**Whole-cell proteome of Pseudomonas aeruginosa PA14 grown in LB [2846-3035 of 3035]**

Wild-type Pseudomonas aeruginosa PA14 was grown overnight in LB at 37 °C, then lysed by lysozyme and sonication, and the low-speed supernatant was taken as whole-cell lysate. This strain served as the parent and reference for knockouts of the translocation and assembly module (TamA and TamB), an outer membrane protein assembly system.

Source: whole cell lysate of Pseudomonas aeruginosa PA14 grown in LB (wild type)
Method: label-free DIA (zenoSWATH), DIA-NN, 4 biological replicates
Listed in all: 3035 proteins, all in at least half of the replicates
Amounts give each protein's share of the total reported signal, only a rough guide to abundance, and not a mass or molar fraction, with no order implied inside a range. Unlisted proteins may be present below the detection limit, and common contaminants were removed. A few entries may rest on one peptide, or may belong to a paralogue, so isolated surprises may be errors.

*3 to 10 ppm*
ada, Bifunctional DNA-binding transcriptional regulator/O6-methylguanine-DNA methyltransferase Ada
arnD, Probable 4-deoxy-4-formamido-L-arabinose-phosphoundecaprenol deformylase ArnD
carS, histidine kinase
cbrA, histidine kinase
ccmB, Heme exporter protein B
cobD, threonine-phosphate decarboxylase
cobM, Precorrin-4 C(11)-methyltransferase
coxB, Cytochrome c oxidase subunit 2
cysZ, Sulfate transporter CysZ
dauR, Transcriptional regulator DauR
exsD, T3SS regulon anti-activator ExsD
fliF, Flagellar M-ring protein
hpaI, 4-hydroxy-2-oxoheptanedioate aldolase
kynR, Kynurenine pathway transcriptional regulator KynR
lpxK, Tetraacyldisaccharide 4'-kinase
mdcC, Malonate decarboxylase acyl carrier protein
moaA, GTP 3',8-cyclase
mvfR, Multiple virulence factor transcriptional regulator MvfR
N8E94_01130, 3-oxoadipate CoA-transferase
N8E94_01340, DUF2220 family protein
N8E94_01565, TetR/AcrR family transcriptional regulator
N8E94_01610, ABC transporter permease subunit
N8E94_01740, Autotransporter domain-containing protein
N8E94_02150, Energy transducer TonB
N8E94_02275, HD domain-containing protein
N8E94_02825, PHB depolymerase family esterase
N8E94_02855, Uncharacterized protein
N8E94_02915, Uncharacterized protein
N8E94_04120, IclR family transcriptional regulator
N8E94_04310, Aminoglycoside 3'-phosphotransferase
N8E94_04355, Beta-lactamase
N8E94_05110, SDR family oxidoreductase
N8E94_05180, Nitroreductase family protein
N8E94_05290, Helix-turn-helix transcriptional regulator
N8E94_05740, SLC13 family permease
N8E94_06025, DUF4345 domain-containing protein
N8E94_07140, Diacylglycerol kinase
N8E94_07340, TatD family hydrolase
N8E94_08150, Regulatory protein NosR
N8E94_08425, FimV family protein
N8E94_08595, Alpha-ketoglutarate-dependent dioxygenase AlkB
N8E94_08600, Transcriptional regulator
N8E94_08630, Alpha/beta hydrolase
N8E94_09875, DUF1853 family protein
N8E94_10665, Alkene reductase
N8E94_10900, DUF1446 domain-containing protein
N8E94_10985, Oxidoreductase
N8E94_10990, DUF962 domain-containing protein
N8E94_11685, Uncharacterized protein
N8E94_11865, GFA family protein
N8E94_12250, Class I SAM-dependent methyltransferase
N8E94_12765, Efflux RND transporter periplasmic adaptor subunit
N8E94_13065, Bifunctional alpha/beta hydrolase/class I SAM-dependent methyltransferase
N8E94_13085, Phosphatidate cytidylyltransferase
N8E94_13255, Ankyrin repeat domain-containing protein
N8E94_13470
N8E94_13780, Metal ABC transporter substrate-binding protein
N8E94_13995, Hcp family type VI secretion system effector
N8E94_14405, Arsenate reductase ArsC
N8E94_14495, Sugar kinase
N8E94_14865, DUF1911 domain-containing protein
N8E94_14950, histidine kinase
N8E94_15820, TIGR00366 family protein
N8E94_17175, Glutathione S-transferase N-terminal domain-containing protein
N8E94_17765, Acyl-CoA dehydrogenase family protein
N8E94_18035, Uncharacterized protein
N8E94_18510, ATP:glycerol 3-phosphotransferase
N8E94_19045, Uncharacterized protein
N8E94_19385, LysR substrate-binding domain-containing protein
N8E94_19735, TetR/AcrR family transcriptional regulator
N8E94_19740, Crotonase/enoyl-CoA hydratase family protein
N8E94_19800, Uncharacterized protein
N8E94_20395, LysR family transcriptional regulator
N8E94_20455, Uncharacterized protein
N8E94_20485, VF530 family protein
N8E94_22155, DEAD/DEAH box helicase
N8E94_22160, Methyltransferase domain-containing protein
N8E94_23540, DciA family protein
N8E94_23910, dTTP/UTP pyrophosphatase
N8E94_24785, ATP-dependent endonuclease
N8E94_24805, dUTP pyrophosphatase
N8E94_24915, Type IV pilin protein
N8E94_25035, NADAR domain-containing protein
N8E94_25240, Nucleotidyltransferase family protein
N8E94_25380, Uncharacterized protein
N8E94_25460, MerR family transcriptional regulator
N8E94_25745, ChaN family lipoprotein
N8E94_26235, Class I SAM-dependent methyltransferase
N8E94_27150, NAD(P)H-dependent oxidoreductase
N8E94_27210, FAD-dependent oxidoreductase
N8E94_27575, TetR/AcrR family transcriptional regulator
N8E94_27900, DUF4124 domain-containing protein
N8E94_27945, CPBP family intramembrane metalloprotease
N8E94_28010, PanM family protein
N8E94_28230, Chorismate mutase
N8E94_28535, DedA family protein
N8E94_29335, DUF5943 domain-containing protein
N8E94_29560, DUF3142 domain-containing protein
N8E94_29720, 3'-phosphate/5'-hydroxy nucleic acid ligase
opmB, Multidrug efflux RND transporter outer membrane subunit OpmB
pilD, Prepilin leader peptidase/N-methyltransferase
plsY, Glycerol-3-phosphate acyltransferase
pmpM, Multidrug-efflux transporter
pppA, protein-serine/threonine phosphatase
pssA, CDP-diacylglycerol--glycerol-3-phosphate 3-phosphatidyltransferase
rsgA, Small ribosomal subunit biogenesis GTPase RsgA
sagS, histidine kinase
selB, Selenocysteine-specific elongation factor
tatC, Sec-independent protein translocase protein TatC
ubiK, Ubiquinone biosynthesis accessory factor UbiK
vgrG, Type VI secretion system tip protein VgrG
xcpZ, Type II secretion system protein M
yedE, Selenium metabolism membrane protein YedE/FdhT

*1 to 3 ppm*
atpE, ATP synthase subunit c
atuC, Geranyl-CoA carboxylase subunit beta
flgH, Flagellar L-ring protein
gltR, Two-component system response regulator GltR
mdcE, Biotin-independent malonate decarboxylase subunit gamma
mraY, Phospho-N-acetylmuramoyl-pentapeptide-transferase
mtgA, Biosynthetic peptidoglycan transglycosylase
N8E94_00075, Tetratricopeptide repeat protein
N8E94_00410, DotU family type VI secretion system protein
N8E94_01260, MarR family transcriptional regulator
N8E94_01270, YoaK family protein
N8E94_01325, DUF3375 domain-containing protein
N8E94_01760, DUF2269 family protein
N8E94_02000, Transmembrane protein
N8E94_02035, DUF2283 domain-containing protein
N8E94_03005, EAL domain-containing protein
N8E94_03955, GlxA family transcriptional regulator
N8E94_04550, dTDP-4-dehydrorhamnose reductase
N8E94_04560, SirB2 family protein
N8E94_05115, VOC family protein
N8E94_05135, DUF2076 domain-containing protein
N8E94_05505, SDR family oxidoreductase
N8E94_05995, Uncharacterized protein
N8E94_06565, MFS transporter
N8E94_07890, Molybdopterin-binding protein
N8E94_07970, Cupin domain-containing protein
N8E94_08555, Phosphonate ABC transporter ATP-binding protein
N8E94_08815, MFS transporter
N8E94_08875, Sel1 repeat family protein
N8E94_09225, DUF962 domain-containing protein
N8E94_09275, histidine kinase
N8E94_10160, YgdI/YgdR family lipoprotein
N8E94_10670, TetR/AcrR family transcriptional regulator
N8E94_11675, YihY/virulence factor BrkB family protein
N8E94_11690, Thermonuclease family protein
N8E94_12025, Acyl-CoA thioesterase
N8E94_12750, Transmembrane anchor protein
N8E94_13155, Heavy metal response regulator transcription factor
N8E94_13370, Response regulator
N8E94_15030, DUF2934 domain-containing protein
N8E94_15050, DUF72 domain-containing protein
N8E94_15325, Four-helix bundle copper-binding protein
N8E94_15580, Alkaline phosphatase family protein
N8E94_16140, Uncharacterized protein
N8E94_17085, Helix-turn-helix transcriptional regulator
N8E94_17485, Alpha/beta hydrolase
N8E94_20130, Diguanylate cyclase
N8E94_20910, DUF2384 domain-containing protein
N8E94_21325, UPF0761 membrane protein N8E94_21325
N8E94_21460, META domain-containing protein
N8E94_21710, Acyl-CoA/acyl-ACP dehydrogenase
N8E94_22205, Amino acid permease
N8E94_22675, Antibiotic biosynthesis monooxygenase
N8E94_23290, FeoC-like transcriptional regulator
N8E94_25005, UPF0114 protein N8E94_25005
N8E94_25810, SecDF P1 head subdomain domain-containing protein
N8E94_27850, DUF3999 domain-containing protein
N8E94_28280, Phosphatase PAP2 family protein
N8E94_29685, DUF4105 domain-containing protein
nuoK, NADH-quinone oxidoreductase subunit K
phnB, anthranilate synthase
phoR, Phosphate regulon sensor protein PhoR
prtR, Transcriptional regulator PrtR
pstA, Phosphate transport system permease protein PstA
pvdF, phosphoribosylglycinamide formyltransferase 1
rnpA, Ribonuclease P protein component
sbrR, Anti-sigma factor SbrR
tilS, tRNA(Ile)-lysidine synthase
tssA, Type VI secretion system protein TssA
znuC, Zinc ABC transporter ATP-binding protein ZnuC

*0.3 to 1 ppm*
glpF, Glycerol uptake facilitator protein GlpF
N8E94_00605, Helix-turn-helix transcriptional regulator
N8E94_01435, PLP-dependent aminotransferase family protein
N8E94_02230, Cytochrome b
N8E94_04205, FAD-binding protein
N8E94_19090, TetR/AcrR family transcriptional regulator
N8E94_19960, LysR family transcriptional regulator